== TRM4 (LONGIFOLIA protein) in Arabidopsis thaliana [Q0WNQ5] ==

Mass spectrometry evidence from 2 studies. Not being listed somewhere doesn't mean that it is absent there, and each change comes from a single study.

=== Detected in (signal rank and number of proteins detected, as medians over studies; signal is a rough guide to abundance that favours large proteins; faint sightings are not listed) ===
- whole plant | rank 5400 of 10000 (1 study)

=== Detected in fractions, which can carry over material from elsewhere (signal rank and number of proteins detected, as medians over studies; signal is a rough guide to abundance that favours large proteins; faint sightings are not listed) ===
- seed, monosomes | rank 1000 of 6300 (1 study)
- seed, polysomes | rank 1600 of 6400 (1 study)